== PG 30:1 ==

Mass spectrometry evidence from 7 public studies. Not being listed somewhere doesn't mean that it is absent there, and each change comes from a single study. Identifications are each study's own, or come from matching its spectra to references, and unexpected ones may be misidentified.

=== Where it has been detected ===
• liver (Mus musculus)  2 studies
• BT-549 cells (Homo sapiens)  1 study
• skeletal muscle (Mus musculus)  1 study
• kidney (Mus musculus)  1 study
• Neuro2A cells (Mus musculus)  1 study
• cultured cells (Streptococcus pyogenes)  1 study

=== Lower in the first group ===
• human BT-549 breast cancer cells | ACSL1 siRNA vs non-targeting siRNA, both with vehicle | 2.6x (n=3)
• Streptococcus pyogenes M28PF1 cultures in THY-Tween medium | FabT mutant vs wild type, grown in THY-Tween | 3.1x (n=4)